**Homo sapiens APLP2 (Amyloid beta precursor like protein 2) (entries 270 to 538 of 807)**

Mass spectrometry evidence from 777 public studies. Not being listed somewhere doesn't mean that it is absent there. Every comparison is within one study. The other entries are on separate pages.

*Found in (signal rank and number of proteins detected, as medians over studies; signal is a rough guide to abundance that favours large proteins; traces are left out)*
* SCC13 cells | rank 2500 of 4400 (1 study)
* A431 cells | rank 3300 of 8000 (2 studies, 2800 to 3900)
* interventricular septum | rank 2700 of 5400 (1 study)
* LS1034 cells | rank 3300 of 7900 (1 study)
* craniopharyngioma | rank 2700 of 5300 (1 study)
* EGI-1 cells | rank 2800 of 5800 (1 study)
* DU145 cells | rank 3000 of 6200 (2 studies, 2200 to 3700)
* A549-ACE2 cells | rank 2900 of 6000 (2 studies, 2000 to 3800)
* MelJuSo cells | rank 3100 of 6700 (1 study)
* Kasumi-1 cells | rank 2500 of 4500 (3 studies, 2400 to 2900)
* giant cell tumor of bone cells | rank 3200 of 7000 (1 study)
* HGEK-16 gingival keratinocytes (Homo sapiens with Aggregatibacter actinomycetemcomitans) | rank 2200 of 3300 (1 study)
* osteosarcoma cells | rank 3200 of 7100 (1 study)
* colorectal cancer organoids | rank 3000 of 6300 (2 studies, 2300 to 3700)
* fibroblasts (Homo sapiens with Murine respirovirus) | rank 3200 of 7300 (1 study)
* RPE1 cells | rank 2700 of 5100 (2 studies, 2400 to 3100)
* frontal cortex | rank 2800 of 5500 (2 studies, 1400 to 4300)
* glioblastoma cells | rank 3300 of 7200 (3 studies, 1500 to 5800)
* TIG-3 cells | rank 3100 of 6700 (1 study)
* bladder cancer cell lines | rank 2700 of 4900 (1 study)
* A-498 cells | rank 2900 of 5300 (2 studies, 1100 to 4600)
* entorhinal cortex | rank 2700 of 4800 (1 study)
* melanoma cells | rank 3400 of 7400 (1 study)
* hCMEC/D3 cells | rank 2900 of 5500 (2 studies, 2100 to 3700)
* HL-60 cells | rank 3000 of 5700 (3 studies, 2800 to 3300)
* 22Rv1 cells | rank 2800 of 5100 (4 studies, 2700 to 3000)
* pancreatic cancer cells | rank 3100 of 6300 (3 studies, 2800 to 3700)
* peripheral blood mononuclear cells | rank 3100 of 6300 (1 study)
* SK-N-BE(2) cells | rank 3300 of 6600 (2 studies, 2900 to 3600)
* peripheral blood AML blasts | rank 3000 of 5500 (1 study)
* differentiated neural progenitor cells | rank 3100 of 5900 (1 study)
* kidney tubular epithelial cells | rank 3900 of 9200 (1 study)
* HEL92.1.7 cells | rank 3100 of 5800 (1 study)
* mesangial cells | rank 3300 of 6800 (1 study)
* right atrium | rank 2900 of 5200 (2 studies, 2800 to 3000)
* D283 Med cells | rank 4000 of 9600 (1 study)
* HEL cells | rank 3000 of 5500 (1 study)
* iPSC-derived midbrain dopaminergic neurons | rank 3400 of 6800 (2 studies, 2400 to 4400)
* left ventricle | rank 3200 of 6200 (3 studies, 2900 to 4400)
* lentoid bodies | rank 3800 of 8700 (1 study)
* HT-1080 cells | rank 3800 of 8500 (2 studies, 3300 to 4300)
* NCI-H1975 cells | rank 3700 of 7900 (1 study)
* SW1463 cells | rank 3900 of 8600 (1 study)
* anterior lens capsule | rank 3100 of 5500 (1 study)
* Huh7 cells (Homo sapiens with Severe acute respiratory syndrome coronavirus 2) | rank 3600 of 7600 (1 study)
* DKFZ-BT66 cells | rank 3200 of 5700 (1 study)
* DLD-1 cells | rank 4000 of 8900 (3 studies, 1200 to 4500)
* H1299 cells | rank 3700 of 7500 (2 studies, 2600 to 4700)
* SK-MEL-28 cells | rank 4400 of 11000 (1 study)
* BeWo b30 cells | rank 2700 of 4000 (1 study)
* diffuse intrinsic pontine glioma cells | rank 2600 of 3800 (1 study)
* iPSC-derived macrophages | rank 3400 of 6400 (2 studies, 1900 to 4900)
* left atrium | rank 3100 of 5300 (1 study)
* Huh7 cells (Homo sapiens with MERS coronavirus) | rank 3500 of 6900 (1 study)
* prostate cancer organoids | rank 3600 of 7100 (1 study)
* A549 cells (Homo sapiens with Simian adenovirus Y25 with Severe acute respiratory syndrome coronavirus 2) | rank 3400 of 6400 (1 study)
* kidney | rank 3200 of 5400 (2 studies, 2900 to 3500)
* A673 cells | rank 3400 of 6300 (1 study)
* right atrial appendage | rank 2700 of 3900 (1 study)
* LM3 cells | rank 3200 of 5300 (1 study)
* PLB-985 cells | rank 3400 of 5900 (1 study)
* glioma stem cells | rank 3200 of 5300 (2 studies, 2500 to 3900)
* RKO cells | rank 3700 of 7100 (4 studies, 2600 to 4100)
* HEK293 cells | rank 3700 of 7100 (26 studies, middle half 2700 to 4300)
* A549 cells (Homo sapiens with Human adenovirus C serotype 5) | rank 3300 of 5600 (1 study)
* carotid atherosclerotic plaque | rank 3000 of 4400 (1 study)
* MCF-7 cells | rank 3800 of 7300 (12 studies, middle half 2800 to 4200)
* SNU-423 cells | rank 3600 of 6600 (1 study)
* AML cells | rank 3500 of 6200 (2 studies, 3200 to 3800)
* sperm | rank 3700 of 6800 (2 studies, 2500 to 4900)
* RD cells | rank 3900 of 7700 (2 studies, 2900 to 4900)
* HCT116 cells | rank 3800 of 7100 (12 studies, middle half 2900 to 4000)
* liver | rank 3400 of 5800 (2 studies, 2400 to 4500)
* BLM cells | rank 4000 of 7700 (1 study)
* K562 cells | rank 3900 of 7300 (7 studies, 2200 to 4900)
* PNT1A cells | rank 3300 of 5300 (1 study)
* HMC3 cells | rank 4100 of 8100 (2 studies, 3900 to 4300)
* SW620 cells | rank 3900 of 7300 (2 studies, 3200 to 4700)
* OV81.2 cells | rank 3900 of 7200 (1 study)
* Mast97 cells | rank 4300 of 8700 (1 study)
* NCI-H292 cells | rank 3500 of 6000 (1 study)
* iPSC-derived cardiac cells | rank 3800 of 6800 (1 study)
* MV4-11 cells | rank 3700 of 6300 (6 studies, 1500 to 5100)
* A549 cells | rank 4000 of 7400 (13 studies, middle half 3400 to 5000)
* AML blasts | rank 3300 of 5000 (1 study)
* cancer-associated fibroblasts | rank 3800 of 6700 (2 studies, 3500 to 4100)
* HAP1 cells | rank 3900 of 7200 (8 studies, middle half 2800 to 4100)
* ML-2 cells | rank 3500 of 5800 (1 study)
* neural progenitor cells | rank 4000 of 7500 (2 studies, 3900 to 4100)
* iPSC-derived midbrain progenitor cells | rank 3800 of 6700 (1 study)
* HEK293T cells | rank 4000 of 7300 (14 studies, middle half 2400 to 4800)
* 143B cells | rank 3100 of 4500 (1 study)
* stem cell-derived cerebral organoids | rank 3500 of 5600 (1 study)
* colon | rank 3200 of 4800 (1 study)
* PL-21 cells | rank 3600 of 5700 (1 study)
* blood neutrophils | rank 3300 of 5000 (1 study)
* MAST109 cells | rank 4400 of 8700 (1 study)
* BT-474 cells | rank 3700 of 6100 (3 studies, 2000 to 3900)
* microglia | rank 4000 of 7200 (1 study)
* SW480 cells | rank 3900 of 6900 (7 studies, 1100 to 4400)
* thoracic aorta | rank 3900 of 6800 (1 study)
* white matter | rank 3900 of 6900 (1 study)
* UT-7 cells | rank 3700 of 5900 (1 study)
* colon organoids | rank 4200 of 7500 (1 study)
* SH-SY5Y cells | rank 4500 of 8600 (8 studies, middle half 4200 to 4900)
* KCNR cells | rank 4500 of 8700 (1 study)
* MCF10A cells | rank 4100 of 7300 (4 studies, 3700 to 4300)
* peripheral blood leukemia cells | rank 3700 of 5600 (3 studies, 3200 to 3700)
* HEK293 Flp-In cells | rank 4500 of 8400 (1 study)
* cultured breast cell line | rank 4100 of 6900 (1 study)
* colon goblet cells | rank 4000 of 6800 (1 study)
* OCI-AML3 cells | rank 3800 of 6000 (1 study)
* U2OS cells | rank 4400 of 7800 (6 studies, 3400 to 5900)
* Hep3B2.1-7 cells | rank 4100 of 6600 (1 study)
* EOL-1 cells | rank 3800 of 5900 (1 study)
* cholangiocytes | rank 4400 of 7500 (1 study)
* 293T cells (Homo sapiens with Severe acute respiratory syndrome coronavirus 2) | rank 4400 of 7600 (1 study)
* cultured adipocytes | rank 3900 of 6000 (1 study)
* THP-1 macrophages (Homo sapiens with Vaccinia virus) | rank 4300 of 7200 (1 study)
* myocardium | rank 3900 of 6000 (1 study)
* SNU-387 cells | rank 4000 of 6300 (2 studies, 2800 to 5200)
* LNCaP cells | rank 4000 of 6300 (3 studies, 1900 to 5000)
* pancreas | rank 4100 of 6400 (2 studies, 3800 to 4300)
* fibroblasts (Homo sapiens with human cytomegalovirus) | rank 4100 of 6600 (1 study)
* synovial fibroblasts | rank 3900 of 6000 (1 study)
* soleus muscle | rank 4000 of 5800 (1 study)
* pluripotent stem cells | rank 3900 of 5600 (1 study)
* patient-derived tumoroids | rank 4300 of 6600 (1 study)
* K029A cells | rank 4300 of 6600 (1 study)
* bone marrow mesenchymal stromal cells | rank 4100 of 5800 (1 study)
* brain | rank 4300 of 6300 (1 study)
* LPS141 cells | rank 4900 of 8200 (1 study)
* Jurkat cells | rank 4200 of 6200 (1 study)
* liver spheroids | rank 4100 of 5900 (1 study)
* A375 cells | rank 4800 of 7900 (2 studies, 4600 to 5000)
* Merkel cell carcinoma xenograft tumor (Homo sapiens with Mus musculus) | rank 5700 of 11000 (1 study)
* medulloblastoma | rank 5000 of 8200 (1 study)
* medulloblastoma tumor | rank 5100 of 8300 (1 study)
* SEM cells | rank 5100 of 8100 (1 study)
* MEL202 R625G-DEG cells | rank 5000 of 7900 (1 study)
* colorectal tumor | rank 5600 of 10000 (1 study)
* QBI-293 cells | rank 4700 of 7000 (1 study)
* pancreatic tumor | rank 5100 of 8200 (2 studies, 4800 to 5400)
* jejunal enteroids | rank 4700 of 6700 (1 study)
* T-REx-293 cells | rank 5400 of 8900 (1 study)
* CD4+ T cells | rank 5100 of 7700 (1 study)
* MD55A3 cells | rank 5200 of 7700 (1 study)
* LP-1 cells | rank 5500 of 8100 (1 study)
* PSN1 cells | rank 6000 of 8900 (1 study)
* lymphoma cell lines | rank 6100 of 9100 (1 study)

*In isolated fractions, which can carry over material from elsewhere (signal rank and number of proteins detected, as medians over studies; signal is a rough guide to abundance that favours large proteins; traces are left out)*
* SUIT-2 cells, culture medium | rank 20 of 1900 (1 study)
* AsPC-1 cells, culture medium | rank 18 of 1300 (1 study)
* T-47D cells, extracellular vesicles | rank 20 of 690 (1 study)
* BxPC-3 cells, culture medium | rank 40 of 2600 (1 study)
* fibroblasts, culture medium | rank 30 of 1300 (1 study)
* HCC4011 cells, culture medium | rank 27 of 850 (1 study)
* MDA-MB-231 cells, extracellular vesicles | rank 42 of 1900 (3 studies, 37 to 280)
* PANC-1 cells, culture medium | rank 42 of 1600 (3 studies, 16 to 160)
* colorectal cancer organoids, culture medium | rank 79 of 3700 (1 study)
* SW1573 cells, culture medium | rank 43 of 970 (1 study)
* aqueous humor, depleted of abundant proteins | rank 34 of 530 (1 study)
* HNSCC cell lines, culture medium | rank 81 of 3000 (1 study)
* U937-derived macrophages, culture medium | rank 20 of 180 (1 study)
* H1975 cells, culture medium | rank 46 of 920 (2 studies, 15 to 76)
* MDA-MB-468 cells, culture medium | rank 75 of 2400 (1 study)
* MDA-MB-231 cells, culture medium | rank 79 of 2300 (4 studies, 60 to 140)
* MIA PaCa-2 cells, culture medium | rank 84 of 2500 (3 studies, 18 to 270)
* pancreatic cancer cell lines, culture medium | rank 90 of 2900 (2 studies, 89 to 92)
* Caco-2 cells, culture medium | rank 81 of 2100 (2 studies, 62 to 100)
* JEG-3 cells, extracellular vesicles (Homo sapiens with Zika virus) | rank 72 of 1600 (1 study)
* HCT116 cells, culture medium | rank 88 of 2400 (2 studies, 68 to 110)
* HEK293 cells, culture medium | rank 65 of 1300 (1 study)
* vitreous humor, depleted of abundant proteins | rank 27 of 210 (1 study)
* JEG-3 cells, extracellular vesicles | rank 77 of 1600 (1 study)
* RKO cells, culture medium | rank 96 of 2200 (1 study)
* H1703 cells, culture medium | rank 68 of 1100 (1 study)
* iPSC-derived cardiomyocytes, culture medium | rank 86 of 1500 (1 study)
* A431 cells, culture medium | rank 75 of 1100 (1 study)
* WI-26 fibroblasts, culture medium | rank 100 of 2000 (1 study)
* COLO 205 cells, culture medium | rank 110 of 2200 (1 study)
* HPDE cells, culture medium | rank 110 of 2000 (1 study)
* HEK293T cells, culture medium | rank 110 of 1600 (1 study)
* HBEC34-KT cells, culture medium | rank 100 of 1400 (1 study)
* Caco-2 cells, extracellular vesicles | rank 110 of 1700 (1 study)
* SW480 cells, culture medium | rank 170 of 3700 (2 studies)
* HCC4006 cells, culture medium | rank 87 of 850 (1 study)
* H2228 cells, culture medium | rank 110 of 1300 (1 study)
* NB-19 cells, culture medium | rank 83 of 750 (1 study)
* pancreatic ductal adenocarcinoma cells, secretome | rank 180 of 3100 (1 study)
* Capan-2 cells, culture medium | rank 76 of 560 (1 study)
* colorectal cancer cell lines, culture medium | rank 210 of 4100 (1 study)
* HT-29 cells, culture medium | rank 160 of 2200 (1 study)
* RPE-1 cells, culture medium | rank 69 of 410 (1 study)
* LNCaP cells, extracellular vesicles | rank 210 of 3800 (1 study)
* lung cancer cell lines, culture medium | rank 230 of 4100 (1 study)
* H1650 cells, culture medium | rank 95 of 730 (1 study)
* HaCaT cells, culture medium | rank 130 of 1200 (2 studies, 110 to 140)
* breast cancer cell lines, culture medium | rank 140 of 1500 (1 study)
* hTERT-RPE1 cells, culture medium | rank 88 of 540 (1 study)
* ASC52telo cells, extracellular vesicles | rank 240 of 3700 (1 study)
* H522 cells, culture medium | rank 140 of 1300 (1 study)
* cancer-associated fibroblasts, culture medium | rank 260 of 4100 (1 study)
* LS1034 cells, culture medium | rank 310 of 5700 (1 study)
* Caco-2 cells, membranes | rank 220 of 2600 (1 study)
* MIA PaCa-2 cells, cell surface | rank 160 of 1300 (1 study)
* THP-1 macrophages, culture medium | rank 150 of 1100 (2 studies, 100 to 200)
* HEK293T cells, extracellular vesicles | rank 270 of 3400 (2 studies, 9 to 520)
* THP-1 cells, cell surface | rank 110 of 540 (1 study)
* N/TERT keratinocytes, culture medium | rank 140 of 740 (1 study)
* A549 cells, culture medium | rank 190 of 1400 (3 studies, 53 to 730)
* SK-OV-3 cells, extracellular vesicles | rank 180 of 1200 (1 study)
* keratinocytes, culture medium | rank 190 of 1400 (2 studies, 120 to 270)
* dental pulp stem cells, culture medium | rank 250 of 2300 (1 study)
* cerebrospinal fluid, bead-enriched fraction | rank 160 of 880 (1 study)
* stem cells from human exfoliated deciduous teeth, culture medium | rank 250 of 2100 (1 study)
* 3D bone model, culture medium | rank 260 of 2300 (1 study)
* Man-13 embryonic stem cells, culture medium | rank 270 of 2300 (1 study)
* cerebrospinal fluid, depleted of abundant proteins | rank 160 of 750 (3 studies, 93 to 200)
* H3255 cells, culture medium | rank 170 of 840 (1 study)
* cardiac progenitor cells, extracellular vesicles | rank 180 of 880 (1 study)
* K562 cells, lysosomal insoluble fraction | rank 360 of 3600 (1 study)
* Kelly cells, culture medium | rank 160 of 690 (1 study)
* HPDE H6c7 cells, culture medium | rank 140 of 510 (1 study)
* hippocampus, lysis buffer extract | rank 400 of 4300 (1 study)
* myotubes, culture medium | rank 310 of 2500 (1 study)
* KM12L4a cells, culture medium | rank 330 of 2700 (1 study)
* iPSC-derived astrocytes, culture medium | rank 360 of 3100 (1 study)
* ARPE-19 cells, early endosomes | rank 330 of 2600 (1 study)
* THP-1 cells, culture medium | rank 290 of 2000 (1 study)
* bone marrow mesenchymal stromal cells, culture medium | rank 300 of 1900 (1 study)
* HaCaT cells, cell surface | rank 230 of 1100 (1 study)
* T128 cells, cell surface | rank 370 of 2800 (1 study)
* PC-3 cells, extracellular vesicles | rank 190 of 670 (1 study)
* platelets, secretome | rank 340 of 1900 (1 study)
* HT-29 cells, extracellular vesicles | rank 370 of 2300 (1 study)
* nasal epithelial cells, mucus | rank 500 of 4000 (1 study)
* retinal pigment epithelium, mitochondria-enriched fraction | rank 510 of 4100 (1 study)
* pancreatic cancer cell lines, cell surface | rank 480 of 3600 (1 study)
* retina, RIPA buffer extract | rank 540 of 4600 (1 study)
* retina, lysis buffer extract | rank 530 of 4400 (1 study)
* SW480 cells, extracellular vesicles | rank 370 of 2000 (1 study)
* vascular smooth muscle cells, extracellular vesicles | rank 520 of 3900 (1 study)
* ARPE-19 cells, late endosomes | rank 420 of 2400 (1 study)
* bronchial epithelial cells, mucus | rank 540 of 4000 (1 study)
* HEK293T cells, lysosomes | rank 470 of 2700 (1 study)
* brain microvascular endothelial cells, extracellular vesicles | rank 420 of 2200 (2 studies, 420 to 430)
* K562 cells, lysosomes | rank 550 of 3700 (1 study)
* NCI-H2081 cells, culture medium | rank 350 of 1400 (1 study)
* U937 cells, culture medium | rank 430 of 2100 (1 study)
* brain microvascular endothelial cells, culture medium | rank 380 of 1700 (1 study)
* HUVEC, culture medium | rank 530 of 3100 (1 study)
* COLO 205 cells, extracellular vesicles | rank 440 of 2100 (1 study)
* HEK293T cells, SEC61b-positive ER membrane vesicles | rank 400 of 1700 (1 study)
* cerebrospinal fluid, extracellular vesicles | rank 360 of 1300 (1 study)
* HEK293T cells, REEP5-positive ER membrane vesicles | rank 620 of 3700 (1 study)
* HS-5 cells, culture medium | rank 450 of 1900 (1 study)
* aorta, anion exchange late peak | rank 450 of 1700 (1 study)
* RPE1 cells, chromatin | rank 830 of 4600 (1 study)
* myoblasts, membranes | rank 670 of 3000 (1 study)
* pancreatic cancer cell lines, nucleus | rank 650 of 2800 (1 study)
* A549 cells, early endosomes (Homo sapiens with Influenza A virus) | rank 1100 of 7400 (1 study)
* PANC-1 cells, extracellular vesicles | rank 640 of 2500 (1 study)
* Huh7 cells, cytoplasm | rank 970 of 5700 (1 study)
* glioblastoma cells, culture medium | rank 660 of 2300 (1 study)
* MRC-5 cells, membranes | rank 750 of 2800 (1 study)
* neuroblastoma xenograft, plasma membrane | rank 960 of 4400 (1 study)
* SK-N-BE(2)-C cells, plasma membrane | rank 1100 of 4900 (1 study)
* hippocampus, RIPA buffer extract | rank 1100 of 4200 (1 study)
* glioblastoma cells, mitochondria-associated membranes | rank 1600 of 7500 (1 study)